Kidney versus liver: crosslinked nuclear lysate proteins in mouse at ZT4 [1-146 of 3509]

Kidney and liver were taken from C57BL/6N mice four hours after lights-on (ZT4) and crosslinked with formaldehyde. Nuclei were then isolated, lysed and sonicated, giving the input material for chromatin immunoprecipitation of the clock transcription factors CLOCK and BMAL1. Comparing the two tissues shows which proteins differ in this preparation.

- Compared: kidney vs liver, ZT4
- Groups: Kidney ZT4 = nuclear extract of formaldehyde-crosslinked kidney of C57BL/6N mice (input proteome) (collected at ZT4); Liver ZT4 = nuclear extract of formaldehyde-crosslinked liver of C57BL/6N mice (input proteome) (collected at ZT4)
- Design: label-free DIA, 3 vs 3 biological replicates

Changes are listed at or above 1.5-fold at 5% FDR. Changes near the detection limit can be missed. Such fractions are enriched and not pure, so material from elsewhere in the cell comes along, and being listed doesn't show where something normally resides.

Of 6533 proteins tested, 1852 were higher and 1657 lower in “Kidney ZT4” than in “Liver ZT4”.

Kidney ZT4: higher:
{"gene": "Cryab", "protein": "Alpha-crystallin B chain", "factor": "180x", "replicates agreeing": "3/3"}
{"gene": "Ldhb", "protein": "L-lactate dehydrogenase B chain", "factor": "140x", "replicates agreeing": "3/3"}
{"gene": "Dpep1", "protein": "Dipeptidase 1", "factor": "130x", "replicates agreeing": "3/3"}
{"gene": "Gpx3", "protein": "Glutathione peroxidase 3", "factor": "110x", "replicates agreeing": "3/3"}
{"gene": "Fabp3", "protein": "Fatty acid-binding protein, heart", "factor": "94x", "replicates agreeing": "3/3"}
{"gene": "Fhl2", "protein": "Four and a half LIM domains protein 2", "factor": "94x", "replicates agreeing": "3/3"}
{"gene": "Oxct1", "protein": "Succinyl-CoA:3-ketoacid coenzyme A transferase 1, mitochondrial", "factor": "91x", "replicates agreeing": "3/3"}
{"gene": "Dmtn", "protein": "Dematin", "factor": "89x", "replicates agreeing": "3/3"}
{"gene": "Lad1", "protein": "Ladinin-1", "factor": "82x", "replicates agreeing": "3/3"}
{"gene": "Mapt", "protein": "Microtubule-associated protein tau", "factor": "58x", "replicates agreeing": "3/3"}
{"gene": "Gatm", "protein": "Glycine amidinotransferase, mitochondrial", "factor": "53x", "replicates agreeing": "3/3"}
{"gene": "Epb41l3", "protein": "Band 4.1-like protein 3", "factor": "45x", "replicates agreeing": "3/3"}
{"gene": "Agrn", "protein": "Agrin", "factor": "40x", "replicates agreeing": "3/3"}
{"gene": "Pdlim2", "protein": "PDZ and LIM domain protein 2", "factor": "39x", "replicates agreeing": "3/3"}
{"gene": "Ndrg1", "protein": "Protein NDRG1", "factor": "39x", "replicates agreeing": "3/3"}
{"gene": "Atp6v0c", "protein": "V-type proton ATPase 16 kDa proteolipid subunit c", "factor": "39x", "replicates agreeing": "3/3"}
{"gene": "Ezr", "protein": "Ezrin", "factor": "33x", "replicates agreeing": "3/3"}
{"gene": "Bcam", "protein": "Basal cell adhesion molecule", "factor": "32x", "replicates agreeing": "3/3"}
{"gene": "Tagln", "protein": "Transgelin", "factor": "32x", "replicates agreeing": "3/3"}
{"gene": "Acsm2", "protein": "Acyl-coenzyme A synthetase ACSM2, mitochondrial", "factor": "32x", "replicates agreeing": "3/3"}
{"gene": "Capg", "protein": "Macrophage-capping protein", "factor": "31x", "replicates agreeing": "3/3"}
{"gene": "P33monox", "protein": "Putative monooxygenase p33MONOX", "factor": "27x", "replicates agreeing": "3/3"}
{"gene": "Obp1a", "protein": "Odorant-binding protein 1a", "factor": "27x", "replicates agreeing": "3/3"}
{"gene": "Dnajc12", "protein": "DnaJ homolog subfamily C member 12", "factor": "26x", "replicates agreeing": "3/3"}
{"gene": "Podxl", "protein": "Podocalyxin", "factor": "26x", "replicates agreeing": "3/3"}
{"gene": "Dab2", "protein": "Disabled homolog 2", "factor": "26x", "replicates agreeing": "3/3"}
{"gene": "Cryl1", "protein": "Lambda-crystallin homolog", "factor": "25x", "replicates agreeing": "3/3"}
{"gene": "Lyz2", "protein": "Lysozyme C-2", "factor": "24x", "replicates agreeing": "3/3"}
{"gene": "Tnfaip8", "protein": "Tumor necrosis factor alpha-induced protein 8", "factor": "24x", "replicates agreeing": "3/3"}
{"gene": "Krt7", "protein": "Keratin, type II cytoskeletal 7", "factor": "23x", "replicates agreeing": "3/3"}
{"gene": "Itga6", "protein": "Integrin alpha-6", "factor": "23x", "replicates agreeing": "3/3"}
{"gene": "Atp6v1d", "protein": "V-type proton ATPase subunit D", "factor": "22x", "replicates agreeing": "3/3"}
{"gene": "Sult1c2", "protein": "Sulfotransferase 1C2", "factor": "20x", "replicates agreeing": "3/3"}
{"gene": "Gsta2", "protein": "Glutathione S-transferase A2", "factor": "19x", "replicates agreeing": "3/3"}
{"gene": "Csrp2", "protein": "Cysteine and glycine-rich protein 2", "factor": "19x", "replicates agreeing": "3/3"}
{"gene": "Atp6v1f", "protein": "V-type proton ATPase subunit F", "factor": "19x", "replicates agreeing": "3/3"}

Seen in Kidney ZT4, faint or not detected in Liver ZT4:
{"gene name": "Calb1", "protein name": "Calbindin", "replicates detected": "3/3"}
{"gene name": "Cdh16", "protein name": "Cadherin-16", "replicates detected": "3/3"}
{"gene name": "Nccrp1", "protein name": "F-box only protein 50", "replicates detected": "3/3"}
{"gene name": "Mep1a", "protein name": "Meprin A subunit alpha", "replicates detected": "3/3"}
{"gene name": "Slc12a1", "protein name": "Solute carrier family 12 member 1", "replicates detected": "3/3"}
{"gene name": "Amn", "protein name": "Protein amnionless", "replicates detected": "3/3"}
{"gene name": "Ggt1", "protein name": "Glutathione hydrolase 1 proenzyme", "replicates detected": "3/3"}
{"gene name": "Fxyd2", "protein name": "Sodium/potassium-transporting ATPase subunit gamma", "replicates detected": "3/3"}
{"gene name": "Ckmt1", "protein name": "Creatine kinase U-type, mitochondrial", "replicates detected": "3/3"}
{"gene name": "Cltrn", "protein name": "Collectrin", "replicates detected": "3/3"}
{"gene name": "S100g", "protein name": "Protein S100-G", "replicates detected": "3/3"}
{"gene name": "Atp6v1g3", "protein name": "V-type proton ATPase subunit G 3", "replicates detected": "3/3"}
{"gene name": "Mep1b", "protein name": "Meprin A subunit beta", "replicates detected": "3/3"}
{"gene name": "Aif1l", "protein name": "Allograft inflammatory factor 1-like", "replicates detected": "3/3"}
{"gene name": "Clic5", "protein name": "Chloride intracellular channel protein 5", "replicates detected": "3/3"}
{"gene name": "Folr1", "protein name": "Folate receptor alpha", "replicates detected": "3/3"}
{"gene name": "Gm11992", "protein name": "Uncharacterized protein C7orf57 homolog", "replicates detected": "3/3"}
{"gene name": "Them7", "protein name": "Novel Thioesterase superfamily domain and Saposin A-type domain containing protein (0610012H03Rik)", "replicates detected": "3/3"}
{"gene name": "Scin", "protein name": "Scinderin", "replicates detected": "3/3"}
{"gene name": "Bsnd", "protein name": "Barttin", "replicates detected": "3/3"}
{"gene name": "Ren1", "protein name": "Renin-1", "replicates detected": "3/3"}
{"gene name": "Pgam2", "protein name": "Phosphoglycerate mutase 2", "replicates detected": "3/3"}
{"gene name": "Tacstd2", "protein name": "Tumor-associated calcium signal transducer 2", "replicates detected": "3/3"}
{"gene name": "Atp6v1c2", "protein name": "V-type proton ATPase subunit C 2", "replicates detected": "3/3"}
{"gene name": "Slc34a1", "protein name": "Sodium-dependent phosphate transport protein 2A", "replicates detected": "3/3"}
{"gene name": "Plin1", "protein name": "Perilipin-1", "replicates detected": "3/3"}
{"gene name": "Hsd11b2", "protein name": "11-beta-hydroxysteroid dehydrogenase type 2", "replicates detected": "3/3"}
{"gene name": "Cnn1", "protein name": "Calponin-1", "replicates detected": "3/3"}
{"gene name": "Myo15b", "protein name": "Myosin XVB", "replicates detected": "3/3"}
{"gene name": "Erbb2", "protein name": "Receptor tyrosine-protein kinase erbB-2", "replicates detected": "3/3"}
{"gene name": "Plxdc2", "protein name": "Plexin domain-containing protein 2", "replicates detected": "3/3"}
{"gene name": "Hsd3b4", "protein name": "NADPH-dependent 3-keto-steroid reductase Hsd3b4", "replicates detected": "3/3"}
{"gene name": "Cst3", "protein name": "Cystatin-C", "replicates detected": "3/3"}
{"gene name": "Slc5a2", "protein name": "Sodium/glucose cotransporter 2", "replicates detected": "3/3"}
{"gene name": "Ppp1r1a", "protein name": "Protein phosphatase 1 regulatory subunit 1A", "replicates detected": "3/3"}
{"gene name": "Atp6v1b1", "protein name": "V-type proton ATPase subunit B, kidney isoform", "replicates detected": "3/3"}
{"gene name": "Uchl1", "protein name": "Ubiquitin carboxyl-terminal hydrolase isozyme L1", "replicates detected": "3/3"}

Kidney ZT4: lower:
{"gene": "Cps1", "protein name": "Carbamoyl-phosphate synthase [ammonia], mitochondrial", "factor": "330x", "replicates agreeing": "3/3"}
{"gene": "Cyp1a2", "protein name": "Cytochrome P450 1A2", "factor": "280x", "replicates agreeing": "3/3"}
{"gene": "Ugt1a1", "protein name": "UDP-glucuronosyltransferase 1A1", "factor": "200x", "replicates agreeing": "3/3"}
{"gene": "Mat1a", "protein name": "S-adenosylmethionine synthase isoform type-1", "factor": "190x", "replicates agreeing": "3/3"}
{"gene": "Uox", "protein name": "Uricase", "factor": "190x", "replicates agreeing": "3/3"}
{"gene": "Bhmt", "protein name": "Betaine--homocysteine S-methyltransferase 1", "factor": "170x", "replicates agreeing": "3/3"}
{"gene": "Gnmt", "protein name": "Glycine N-methyltransferase", "factor": "160x", "replicates agreeing": "3/3"}
{"gene": "Hmgcs2", "protein name": "Hydroxymethylglutaryl-CoA synthase, mitochondrial", "factor": "160x", "replicates agreeing": "3/3"}
{"gene": "Agmat", "protein name": "Guanidino acid hydrolase, mitochondrial", "factor": "120x", "replicates agreeing": "3/3"}
{"gene": "Urah", "protein name": "5-hydroxyisourate hydrolase", "factor": "100x", "replicates agreeing": "3/3"}
{"gene": "Arg1", "protein name": "Arginase-1", "factor": "95x", "replicates agreeing": "3/3"}
{"gene": "Otc", "protein name": "Ornithine transcarbamylase, mitochondrial", "factor": "76x", "replicates agreeing": "2/2"}
{"gene": "Baat", "protein name": "Bile acid-CoA:amino acid N-acyltransferase", "factor": "73x", "replicates agreeing": "2/2"}
{"gene": "Cyp2a12", "protein name": "Cytochrome P450 2A12", "factor": "69x", "replicates agreeing": "3/3"}
{"gene": "Mtarc1", "protein name": "Mitochondrial amidoxime-reducing component 1", "factor": "67x", "replicates agreeing": "2/2"}
{"gene": "Hsd17b2", "protein name": "Estradiol 17-beta-dehydrogenase 2", "factor": "66x", "replicates agreeing": "3/3"}
{"gene": "Cyp2b10", "protein name": "Cytochrome P450 2B10", "factor": "64x", "replicates agreeing": "2/2"}
{"gene": "Maob", "protein name": "Amine oxidase [flavin-containing] B", "factor": "64x", "replicates agreeing": "3/3"}
{"gene": "Aldh1b1", "protein name": "Aldehyde dehydrogenase X, mitochondrial", "factor": "60x", "replicates agreeing": "3/3"}
{"gene": "Fabp1", "protein name": "Fatty acid-binding protein, liver", "factor": "54x", "replicates agreeing": "3/3"}
{"gene": "Sec14l2", "protein name": "SEC14-like protein 2", "factor": "52x", "replicates agreeing": "3/3"}
{"gene": "Cyp4f14", "protein name": "Leukotriene-B4 omega-hydroxylase 3", "factor": "51x", "replicates agreeing": "2/2"}
{"gene": "Gys2", "protein name": "Glycogen [starch] synthase, liver", "factor": "51x", "replicates agreeing": "3/3"}
{"gene": "Cyp2c54", "protein name": "Cytochrome P450 2C54", "factor": "46x", "replicates agreeing": "2/2"}
{"gene": "Sult1a1", "protein name": "Sulfotransferase 1A1", "factor": "46x", "replicates agreeing": "3/3"}
{"gene": "Eppk1", "protein name": "Epiplakin", "factor": "41x", "replicates agreeing": "3/3"}
{"gene": "Cyp2c23", "protein name": "Cytochrome P450 2C44", "factor": "41x", "replicates agreeing": "3/3"}
{"gene": "Mgst1", "protein name": "Microsomal glutathione S-transferase 1", "factor": "41x", "replicates agreeing": "3/3"}
{"gene": "Aldh1a1", "protein name": "Aldehyde dehydrogenase 1A1", "factor": "36x", "replicates agreeing": "3/3"}
{"gene": "Pygl", "protein name": "Glycogen phosphorylase, liver form", "factor": "35x", "replicates agreeing": "3/3"}
{"gene": "Acsl5", "protein name": "Long-chain-fatty-acid--CoA ligase 5", "factor": "33x", "replicates agreeing": "3/3"}
{"gene": "Cyp27a1", "protein name": "Sterol 26-hydroxylase, mitochondrial", "factor": "33x", "replicates agreeing": "3/3"}
{"gene": "Gstm3", "protein name": "Glutathione S-transferase Mu 3", "factor": "33x", "replicates agreeing": "2/2"}
{"gene": "Ugt2b34", "protein name": "UDP-glucuronosyltransferase", "factor": "31x", "replicates agreeing": "3/3"}
{"gene": "Rdh7", "protein name": "Retinol dehydrogenase 7", "factor": "31x", "replicates agreeing": "3/3"}
{"gene": "Cyp2d10", "protein name": "Cytochrome P450 2D10", "factor": "31x", "replicates agreeing": "3/3"}

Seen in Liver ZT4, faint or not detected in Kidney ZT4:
{"gene": "Slc27a5", "name": "Long-chain fatty acid transport protein 5", "replicates detected": "3/3"}
{"gene": "Gulo", "name": "L-gulonolactone oxidase", "replicates detected": "3/3"}
{"gene": "Hsd17b13", "name": "17-beta-hydroxysteroid dehydrogenase 13", "replicates detected": "3/3"}
{"gene": "Cyp2c50", "name": "Cytochrome P450 2C50", "replicates detected": "3/3"}
{"gene": "Cyp2b9", "name": "Cytochrome P450 2B9", "replicates detected": "3/3"}
{"gene": "Rgn", "name": "Regucalcin", "replicates detected": "3/3"}
{"gene": "Asgr2", "name": "Asialoglycoprotein receptor 2", "replicates detected": "3/3"}
{"gene": "Sds", "name": "L-serine dehydratase/L-threonine deaminase", "replicates detected": "3/3"}
{"gene": "Cyp2c38", "name": "Cytochrome P450 2C38", "replicates detected": "3/3"}
{"gene": "Hao1", "name": "2-Hydroxyacid oxidase 1", "replicates detected": "3/3"}
{"gene": "Sult2a1", "name": "Sulfotransferase 2A1", "replicates detected": "3/3"}
{"gene": "Sult2a8", "name": "Sulfotransferase 2A8", "replicates detected": "3/3"}
{"gene": "Sec14l4", "name": "SEC14-like protein 4", "replicates detected": "3/3"}
{"gene": "Gck", "name": "Hexokinase-4", "replicates detected": "3/3"}
{"gene": "Ugt1a9", "name": "UDP-glucuronosyltransferase 1A9", "replicates detected": "3/3"}
{"gene": "Urad", "name": "2-oxo-4-hydroxy-4-carboxy-5-ureidoimidazoline decarboxylase", "replicates detected": "3/3"}
{"gene": "Ces3a", "name": "Carboxylesterase 3A", "replicates detected": "3/3"}
{"gene": "Hsd17b6", "name": "17-beta-hydroxysteroid dehydrogenase type 6", "replicates detected": "3/3"}
{"gene": "Clec4f", "name": "C-type lectin domain family 4 member F", "replicates detected": "3/3"}
{"gene": "Cyp4v2", "name": "Cytochrome P450 4V2", "replicates detected": "3/3"}
{"gene": "Cyp3a44", "name": "Cytochrome P450 3A", "replicates detected": "3/3"}
{"gene": "Cyp2c68", "name": "Cytochrome P450, family 2, subfamily c, polypeptide 68", "replicates detected": "3/3"}
{"gene": "Cyp3a13", "name": "Cytochrome P450 3A13", "replicates detected": "3/3"}
{"gene": "Cyp2c55", "name": "Cytochrome P450 2C55", "replicates detected": "3/3"}
{"gene": "Cyp2c67", "name": "Cytochrome P450, family 2, subfamily c, polypeptide 67", "replicates detected": "3/3"}
{"gene": "Tfr2", "name": "Transferrin receptor protein 2", "replicates detected": "3/3"}
{"gene": "Cyp8b1", "name": "7-alpha-hydroxycholest-4-en-3-one 12-alpha-hydroxylase", "replicates detected": "3/3"}
{"gene": "Adh4", "name": "All-trans-retinol dehydrogenase [NAD(+)] ADH4", "replicates detected": "3/3"}
{"gene": "Gch1", "name": "GTP cyclohydrolase 1", "replicates detected": "3/3"}
{"gene": "Akr1c12", "name": "Aldo-keto reductase a", "replicates detected": "3/3"}
{"gene": "Gimd1", "name": "GTPase IMAP family member GIMD1", "replicates detected": "3/3"}
{"gene": "Adamts1", "name": "A disintegrin and metalloproteinase with thrombospondin motifs 1", "replicates detected": "3/3"}
{"gene": "Cyp4f15", "name": "Isoform of Q99N18, Cyp4f15 protein", "replicates detected": "3/3"}
{"gene": "Msmo1", "name": "Methylsterol monooxygenase 1", "replicates detected": "3/3"}
{"gene": "Cyp2a22", "name": "Cytochrome P450", "replicates detected": "3/3"}
{"gene": "Sec16b", "name": "Protein transport protein Sec16B", "replicates detected": "3/3"}
{"gene": "Rdh16f1", "name": "Rdh16f1 readthrough, RDH16 family member 1", "replicates detected": "3/3"}

The liver side is dominated by hepatocyte enzymes of the urea cycle (Cps1, Otc, Arg1), methionine metabolism (Mat1a, Bhmt, Gnmt) and drug metabolism (Cyp1a2, Ugt1a1). The kidney side carries tubule proteins such as cadherin-16, NKCC2 (Slc12a1), meprins, collectrin, calbindin and amnionless. The lysates are crude and still contain many cytoplasmic and membrane proteins.